# RNA exonuclease 4 (rex4) in Schizosaccharomyces pombe [O94375]

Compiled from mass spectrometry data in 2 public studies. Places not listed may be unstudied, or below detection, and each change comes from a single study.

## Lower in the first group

- Schizosaccharomyces pombe whole-cell lysates; phosphate-free medium for 4 h vs before starvation: 1.3-fold
- Schizosaccharomyces pombe whole-cell lysates; phosphate-free medium for 8 h vs before starvation: 1.9-fold
- Schizosaccharomyces pombe whole-cell lysates; phosphate-free medium for 12 h vs before starvation: 1.8-fold
- Schizosaccharomyces pombe whole-cell lysates; phosphate-free medium for 24 h vs before starvation: 1.5-fold
- culture medium of Schizosaccharomyces pombe cells grown in defined synthetic medium for 12 h; phosphate starvation for 12 h vs phosphate-replete medium: quantified only in phosphate-replete (n=3)